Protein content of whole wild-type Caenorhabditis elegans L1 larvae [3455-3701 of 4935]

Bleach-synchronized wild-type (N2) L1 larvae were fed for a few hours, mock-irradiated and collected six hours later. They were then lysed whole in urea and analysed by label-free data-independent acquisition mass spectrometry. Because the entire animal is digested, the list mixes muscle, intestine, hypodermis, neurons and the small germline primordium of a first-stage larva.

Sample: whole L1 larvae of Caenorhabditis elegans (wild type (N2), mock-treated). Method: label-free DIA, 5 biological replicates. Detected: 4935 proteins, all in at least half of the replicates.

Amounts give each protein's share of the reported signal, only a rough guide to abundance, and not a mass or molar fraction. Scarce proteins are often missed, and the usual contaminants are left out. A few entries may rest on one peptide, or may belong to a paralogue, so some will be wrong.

| rank | gene name | protein | share (ppm) |
| --- | --- | --- | --- |
| 3455 | T10E9.3 | DOMON domain-containing protein | 25 |
| 3456 | exc-5 | Putative GDP-GTP exchange factor | 25 |
| 3457 | egl-27 | Egg-laying defective protein 27 | 24 |
| 3458 | nlp-52 | Neuropeptide-Like Protein | 24 |
| 3459 | nhr-45 | Nuclear Hormone Receptor family | 24 |
| 3460 | F10D2.10 | Hydrolase_4 domain-containing protein | 24 |
| 3461 | ace-2 | Carboxylic ester hydrolase | 24 |
| 3462 | exoc-7 | EXOCyst component | 24 |
| 3463 | C15C6.3 | YTH domain-containing protein | 24 |
| 3464 | usp-3 | Ubiquitinyl hydrolase 1 | 24 |
| 3465 | F32B5.7 | VWFD domain-containing protein | 24 |
| 3466 | lgl-1 | LGL-1 | 24 |
| 3467 | T09A5.15 | Small integral membrane protein 26 | 24 |
| 3468 | kcc-3 | Potassium/chloride cotransporter 3 | 24 |
| 3469 | F25H5.10 | Uncharacterized protein | 24 |
| 3470 | Y37D8A.25 | PH domain-containing protein | 24 |
| 3471 | rep-1 | Rab proteins geranylgeranyltransferase component A 1 | 24 |
| 3472 | Y48G8AL.13 | TLC domain-containing protein | 24 |
| 3473 | fcho-1 | FCH domain Only (FCH stands for Fes/CIP4 homology domain) | 24 |
| 3474 | tag-321 | Transmembrane protein 65 | 24 |
| 3475 | tag-68 | Dwarfin sma | 24 |
| 3476 | M153.4 | C2HC/C3H-type domain-containing protein | 24 |
| 3477 | chd-1 | Chromodomain and Helicase Domain protein | 24 |
| 3478 | C09G1.5 | Neuropeptide-Like Protein | 24 |
| 3479 | pnk-1 | PaNtothenate Kinase | 24 |
| 3480 | ric-7 | CRAL-TRIO domain-containing protein | 24 |
| 3481 | unc-75 | RRM domain-containing protein | 24 |
| 3482 | C38C3.4 | non-specific serine/threonine protein kinase | 24 |
| 3483 | Y113G7A.15 | Neuropeptide-Like Protein | 24 |
| 3484 | aqp-9 | Aquaporin | 24 |
| 3485 | fmo-3 | Flavin-containing monooxygenase | 24 |
| 3486 | wht-7 | WHiTe (Drosophila) related ABC transporter | 24 |
| 3487 | F54C8.4 | TYR_PHOSPHATASE_2 domain-containing protein | 24 |
| 3488 | C30B5.4 | RRM domain-containing protein | 24 |
| 3489 | pad-2 | GDP-fucose protein O-fucosyltransferase 2 | 24 |
| 3490 | ptr-5 | PaTched Related family | 24 |
| 3491 | Y53F4B.14 | Protein PET100 homolog, mitochondrial | 24 |
| 3492 | lgg-2 | Protein lgg-2 | 24 |
| 3493 | Y34B4A.4 | Rap guanine nucleotide exchange factor 1 | 24 |
| 3494 | hinf-1 | HIstone Nuclear Factor p (P) homolog | 24 |
| 3495 | amx-2 | AMine oXidase family | 24 |
| 3496 | F43C11.7 | RING-type domain-containing protein | 24 |
| 3497 | gst-14 | Glutathione S-Transferase | 24 |
| 3498 | gip-1 | Gamma-tubulin complex component | 24 |
| 3499 | Y12A6A.1 | TPM domain-containing protein | 24 |
| 3500 | T10B5.7 | Fungal lipase-type domain-containing protein | 23 |
| 3501 | nsy-7 | Transcription factor nsy-7 | 23 |
| 3502 | glb-25 | GLoBin related | 23 |
| 3503 | mdt-18 | Mediator of RNA polymerase II transcription subunit 18 | 23 |
| 3504 | cyl-1 | Cyclin L homolog cyl-1 | 23 |
| 3505 | sld-5 | DNA replication complex GINS protein SLD5 | 23 |
| 3506 | C49A1.10 | MARVEL domain-containing protein | 23 |
| 3507 | C50B8.6 | Uncharacterized protein | 23 |
| 3508 | ZK863.8 | UPAR/Ly6 domain-containing protein | 23 |
| 3509 | T02B5.3 | Carboxylic ester hydrolase | 23 |
| 3510 | dnj-8 | DNaJ domain (Prokaryotic heat shock protein) | 23 |
| 3511 | Y65B4A.1 | 17S U2 SnRNP complex component HTATSF1 | 23 |
| 3512 | klf-1 | Kruppel-like factor 1 | 23 |
| 3513 | C16D2.2 | Neuropeptide-Like Protein | 23 |
| 3514 | cept-2 | Choline/EthanolaminePhosphoTransferase | 23 |
| 3515 | F38H4.3 | BMERB domain-containing protein | 23 |
| 3516 | skpo-2 | ShK domain and PerOxidase domain containing protein | 23 |
| 3517 | tol-1 | TOLl (Drosophila) family | 23 |
| 3518 | Y94H6A.7 | Low molecular weight phosphotyrosine protein phosphatase | 23 |
| 3519 | sel-13 | Suppressor/Enhancer of Lin-12 | 23 |
| 3520 | trpp-12 | TRansport Protein Particle | 23 |
| 3521 | col-167 | COLlagen | 23 |
| 3522 | rad-50 | DNA repair protein rad-50 | 23 |
| 3523 | sqst-1 | SeQueSTosome related | 23 |
| 3524 | K11G9.1 | Carboxylic ester hydrolase | 23 |
| 3525 | ZK616.3 | CHCH domain-containing protein | 23 |
| 3526 | T01C3.2 | Transcription and mRNA export factor ENY2 | 23 |
| 3527 | C16E9.1 | VWFA domain-containing protein | 23 |
| 3528 | spe-48 | UBA domain-containing protein | 23 |
| 3529 | Y61A9LA.3 | C2H2-type domain-containing protein | 23 |
| 3530 | F11A5.9 | Major facilitator superfamily (MFS) profile domain-containing protein | 23 |
| 3531 | vhp-1 | Tyrosine-protein phosphatase vhp-1 | 23 |
| 3532 | C03H12.1 | Thioredoxin domain-containing protein | 23 |
| 3533 | msh-2 | MSH (MutS Homolog) family | 23 |
| 3534 | nhl-1 | RING finger protein nhl-1 | 23 |
| 3535 | K08B12.3 | Haloacid dehalogenase-like hydrolase domain-containing protein 2 | 23 |
| 3536 | C36B1.11 | Uncharacterized protein | 23 |
| 3537 | F28E10.1 | Flocculation protein FLO11-like | 23 |
| 3538 | B0001.3 | DUF4210 domain-containing protein | 23 |
| 3539 | amt-4 | Ammonium transporter | 23 |
| 3540 | ZK899.1 | Uncharacterized protein | 23 |
| 3541 | lnp-1 | Endoplasmic reticulum junction formation protein lunapark-1 | 23 |
| 3542 | T01G1.4 | Ditrans,polycis-polyprenyl diphosphate synthase ((2E,6E)-farnesyl diphosphate specific) | 23 |
| 3543 | kbp-2 | KNL (Kinetochore null) Binding Protein | 23 |
| 3544 | F10C1.8 | LTD domain-containing protein | 23 |
| 3545 | Y37E11AL.3 | Retrotransposon gag protein | 23 |
| 3546 | aph-2 | Nicastrin | 23 |
| 3547 | glna-2 | Putative glutaminase 2 | 23 |
| 3548 | arrd-10 | ARRestin Domain protein | 23 |
| 3549 | F53A2.3 | Phosphoprotein | 23 |
| 3550 | F49E8.7 | BACK domain-containing protein | 23 |
| 3551 | clec-53 | C-type LECtin | 23 |
| 3552 | F33E11.3 | Protein phosphatase 1 regulatory subunit 21 N-terminal domain-containing protein | 22 |
| 3553 | W04C9.2 | MICOS complex subunit MIC13 | 22 |
| 3554 | R09F10.3 | Mediator of RNA polymerase II transcription subunit 27 | 22 |
| 3555 | lmd-1 | LysM Domain (Peptidoglycan binding) protein | 22 |
| 3556 | F52C12.2 | Probable ribosome biogenesis protein CELE_F52C12.2 | 22 |
| 3557 | hpo-35 | PB1 domain-containing protein | 22 |
| 3558 | F45E1.2 | Uncharacterized protein | 22 |
| 3559 | F26F4.12 | ANK_REP_REGION domain-containing protein | 22 |
| 3560 | R02D3.7 | C2H2-type domain-containing protein | 22 |
| 3561 | H40L08.1 | UBX domain-containing protein | 22 |
| 3562 | mth-1 | MeTHuselah (Drosophila aging-associated GPCR) homolog | 22 |
| 3563 | Y34B4A.8 | Rho-GAP domain-containing protein | 22 |
| 3564 | pkg-2 | Protein Kinase, cGMP-dependent | 22 |
| 3565 | Y45G5AM.7 | Cilia- and flagella-associated protein 157 | 22 |
| 3566 | dve-1 | Homeobox protein dve-1 | 22 |
| 3567 | F40F9.10 | tRNA(Phe) (4-demethylwyosine(37)-C(7)) aminocarboxypropyltransferase | 22 |
| 3568 | F26E4.2 | Tnp_DDE_dom domain-containing protein | 22 |
| 3569 | R07G3.8 | CYRIA/CYRIB Rac1 binding domain-containing protein | 22 |
| 3570 | clec-41 | C-type LECtin | 22 |
| 3571 | fbxa-157 | F-box A protein | 22 |
| 3572 | T23H2.3 | Transcription termination factor 2 | 22 |
| 3573 | Y47D3A.29 | DNA polymerase | 22 |
| 3574 | rrf-1 | RNA-dependent RNA polymerase Family | 22 |
| 3575 | Y102A11A.2 | Chromatin-remodeling ATPase INO80 | 22 |
| 3576 | taf-3 | TAF (TBP-associated transcription factor) family | 22 |
| 3577 | C29E4.15 | DUF2189 domain-containing protein | 22 |
| 3578 | pdf-2 | Pigment dispersing factor homolog pdf-2 | 22 |
| 3579 | C18B12.6 | Endoplasmic reticulum-Golgi intermediate compartment protein 2 | 22 |
| 3580 | W09C5.7 | SAC domain-containing protein | 22 |
| 3581 | F53F8.4 | Domain of unknown function DB domain-containing protein | 22 |
| 3582 | Y71H2AM.3 | E3 ubiquitin-protein ligase E3D | 22 |
| 3583 | F20D6.5 | CHK kinase-like domain-containing protein | 22 |
| 3584 | F53C11.5 | Zf-C3H1 domain-containing protein | 22 |
| 3585 | set-26 | Histone-lysine N-methyltransferase set-26 | 22 |
| 3586 | pgp-10 | P-GlycoProtein related | 22 |
| 3587 | sam-4 | BLOC-1-related complex subunit 5 | 22 |
| 3588 | dhhc-6 | Palmitoyltransferase | 22 |
| 3589 | Y45F10D.2 | SEA domain-containing protein | 22 |
| 3590 | Y39B6A.34 | COA8 family protein Y39B6A.34, mitochondrial | 22 |
| 3591 | hpo-28 | Major sperm protein | 22 |
| 3592 | C10B5.3 | Uncharacterized protein | 22 |
| 3593 | clec-57 | C-type LECtin | 22 |
| 3594 | abts-2 | Anion transporter ABTS-2 | 22 |
| 3595 | T28D9.3 | Phosphatidic acid phosphatase type 2/haloperoxidase domain-containing protein | 22 |
| 3596 | C01G5.9 | Glycosyltransferase family 92 protein | 22 |
| 3597 | phf-30 | PHd Finger family | 22 |
| 3598 | B0457.2 | Glycine-rich protein | 22 |
| 3599 | syg-1 | Synaptogenesis protein syg-1 | 22 |
| 3600 | hcp-6 | Condensin-2 complex subunit hcp-6 | 21 |
| 3601 | T01D3.3 | Thyroglobulin type-1 domain-containing protein | 21 |
| 3602 | C44C1.1 | G protein-coupled receptor | 21 |
| 3603 | C24B5.4 | DUF1907 domain-containing protein | 21 |
| 3604 | clec-66 | C-type LECtin | 21 |
| 3605 | T02G6.2 | Uncharacterized protein | 21 |
| 3606 | mys-2 | Histone acetyltransferase | 21 |
| 3607 | F55D12.1 | Uncharacterized protein | 21 |
| 3608 | dmd-7 | DM (Doublesex/MAB-3) Domain family | 21 |
| 3609 | dmd-7 | DM (Doublesex/MAB-3) Domain family | 21 |
| 3610 | bgal-1 | Beta-galactosidase | 21 |
| 3611 | T03G11.6 | DREV methyltransferase | 21 |
| 3612 | K09H9.2 | Sister chromatid cohesion protein DCC1 | 21 |
| 3613 | tag-322 | Uncharacterized protein | 21 |
| 3614 | asp-8 | ASpartyl Protease | 21 |
| 3615 | Y55F3AM.9 | Ubiquitin carboxyl-terminal hydrolase | 21 |
| 3616 | K04F10.3 | Endoplasmic reticulum-like protein | 21 |
| 3617 | tbc-11 | Rab GTPase-activating protein tbc-11 | 21 |
| 3618 | mut-16 | MUTator | 21 |
| 3619 | K04A8.1 | Methyltransf_11 domain-containing protein | 21 |
| 3620 | C54D10.3 | ShKT domain-containing protein | 21 |
| 3621 | Y50D4C.3 | Survival of motor neuron-related-splicing factor 30 | 21 |
| 3622 | aat-9 | Amino Acid Transporter | 21 |
| 3623 | F32H5.1 | Peptidase C1A papain C-terminal domain-containing protein | 21 |
| 3624 | ccz-1 | Vacuolar fusion protein CCZ1 homolog | 21 |
| 3625 | magu-2 | MAGUK family | 21 |
| 3626 | F09C8.2 | C3H1-type domain-containing protein | 21 |
| 3627 | ugt-18 | UDP-glucuronosyltransferase | 21 |
| 3628 | hot-5 | Homolog of Odr-2 (Two) | 21 |
| 3629 | F57B7.2 | SCP domain-containing protein | 21 |
| 3630 | zipt-20 | Zrt (ZRT), Irt-(IRT-) like Protein Transporter | 21 |
| 3631 | T27C4.1 | Transmembrane protein | 21 |
| 3632 | H25P19.1 | CUE domain-containing protein | 21 |
| 3633 | R07E5.4 | Gamma interferon inducible lysosomal thiol reductase | 21 |
| 3634 | Y41E3.1 | Sulfatase domain-containing protein | 21 |
| 3635 | daf-8 | Smad protein daf-8 | 21 |
| 3636 | skr-16 | SKp1 Related (Ubiquitin ligase complex component) | 21 |
| 3637 | W09D6.5 | Uncharacterized protein | 21 |
| 3638 | dpf-7 | Dipeptidyl Peptidase Four (IV) family | 21 |
| 3639 | C06H5.6 | Major facilitator superfamily (MFS) profile domain-containing protein | 21 |
| 3640 | madf-11 | MADF domain transcription factor | 21 |
| 3641 | mif-1 | MIF (Macrophage migration Inhibitory Factor) related | 21 |
| 3642 | hmg-20 | HMG box domain-containing protein | 21 |
| 3643 | epc-1 | Enhancer of PolyComb-like | 21 |
| 3644 | F35G2.1 | Sulfhydryl oxidase | 21 |
| 3645 | F35H8.2 | Glycosyltransferase family 92 protein | 21 |
| 3646 | C01H6.4 | Flavin-containing monooxygenase | 21 |
| 3647 | K08A2.4 | LIn-8 Domain containing | 21 |
| 3648 | clr-1 | Receptor-type tyrosine-protein phosphatase | 21 |
| 3649 | F43G6.17 | Histone deacetylase domain-containing protein | 21 |
| 3650 | T28D6.3 | Cystatin domain-containing protein | 21 |
| 3651 | cyp-32b1 | CYtochrome P450 family | 21 |
| 3652 | T28D6.5 | CUB domain-containing protein | 20 |
| 3653 | dct-11 | DAF-16/FOXO Controlled, germline Tumor affecting | 20 |
| 3654 | F10G8.9 | beta-ketoacyl-[acyl-carrier-protein] synthase I | 20 |
| 3655 | mau-8 | MAternally affected Uncoordination | 20 |
| 3656 | lact-4 | Beta-LACTamase domain containing | 20 |
| 3657 | F39G3.3 | Histone H3-K79 methyltransferase | 20 |
| 3658 | Y52B11A.3 | Cytochrome-b5 reductase | 20 |
| 3659 | dnj-17 | DNaJ domain (Prokaryotic heat shock protein) | 20 |
| 3660 | magu-1 | MAGUK family | 20 |
| 3661 | Y43F8B.11 | T20D4.11-like domain-containing protein | 20 |
| 3662 | gon-2 | Uncharacterized protein | 20 |
| 3663 | sym-2 | RNA-binding protein sym-2 | 20 |
| 3664 | Y43F4B.9 | methylated diphthine methylhydrolase | 20 |
| 3665 | Y55F3AR.1 | Cytochrome OXidase assembly protein | 20 |
| 3666 | hyl-1 | Ceramide synthase hyl-1 | 20 |
| 3667 | Y51A2D.18 | Major facilitator superfamily (MFS) profile domain-containing protein | 20 |
| 3668 | Y71F9AL.12 | Increased recombination centers protein 6 | 20 |
| 3669 | swd-2.1 | Set1 WD40 repeat protein homolog | 20 |
| 3670 | B0507.8 | Protein containing ALS2cr12 (ALS2CR12) signature | 20 |
| 3671 | cyp-37b1 | CYtochrome P450 family | 20 |
| 3672 | klp-3 | Kinesin-like protein klp-3 | 20 |
| 3673 | R12B2.2 | Golgin-45 | 20 |
| 3674 | B0303.11 | Solute carrier family 12 protein B0303.11 | 20 |
| 3675 | fbn-1 | FiBrilliN homolog | 20 |
| 3676 | C17H12.4 | Carboxylesterase type B domain-containing protein | 20 |
| 3677 | glb-18 | GLoBin related | 20 |
| 3678 | calu-2 | CALUmenin (Calcium-binding protein) homolog | 20 |
| 3679 | daf-3 | Smad protein daf-3 | 20 |
| 3680 | tag-261 | Sjogren's Syndrome Nuclear Autoantigen | 20 |
| 3681 | Y48G8AL.15 | nucleoside-diphosphate kinase | 20 |
| 3682 | cec-8 | C.Elegans Chromodomain protein | 20 |
| 3683 | hsf-1 | Heat shock transcription factor hsf-1 | 20 |
| 3684 | adt-2 | A disintegrin and metalloproteinase with thrombospondin motifs adt-2 | 20 |
| 3685 | faah-3 | Fatty Acid Amide Hydrolase homolog | 20 |
| 3686 | T12E12.3 | Double-strand telomeric DNA-binding proteins 2 | 20 |
| 3687 | met-1 | Histone-lysine N-methyltransferase | 20 |
| 3688 | Y70G10A.3 | Solute carrier organic anion transporter family member | 20 |
| 3689 | rrc-1 | GTPase-activating protein rrc-1 | 20 |
| 3690 | mage-1 | Melanoma-Associated-antiGEn homolog | 20 |
| 3691 | chaf-2 | CHromatin Assembly Factor | 20 |
| 3692 | nhr-86 | Nuclear hormone receptor family member nhr-86 | 20 |
| 3693 | cpd-1 | CarboxyPeptidase D family | 20 |
| 3694 | W06F12.2 | Zinc finger protein | 20 |
| 3695 | M7.8 | aralkylamine N-acetyltransferase | 20 |
| 3696 | C27H5.2 | TAR DNA-binding protein 43 N-terminal domain-containing protein | 20 |
| 3697 | C14C11.4 | CUB-like domain-containing protein | 20 |
| 3698 | Y66A7A.2 | Ribonuclease P/MRP protein subunit POP5 | 20 |
| 3699 | F43G9.12 | GCF C-terminal domain-containing protein | 20 |
| 3700 | acl-6 | Probable glycerol-3-phosphate acyltransferase, mitochondrial | 20 |
| 3701 | F13H8.11 | Lipase_GDSL domain-containing protein | 20 |